== Arabidopsis thaliana AtSAP130a, spliceosome-associated protein 130 a, Arabidopsis thaliana spliceosome-associated protein 130 a [AT3G55200.1] ==

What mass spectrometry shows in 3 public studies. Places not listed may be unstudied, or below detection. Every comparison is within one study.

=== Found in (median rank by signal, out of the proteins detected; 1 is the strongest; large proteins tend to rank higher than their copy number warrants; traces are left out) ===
- shoot; no. 2000 of 3700 (1 study)
- leaf; no. 2400 of 3700 (1 study)
- seedling; no. 3100 of 5800 (1 study)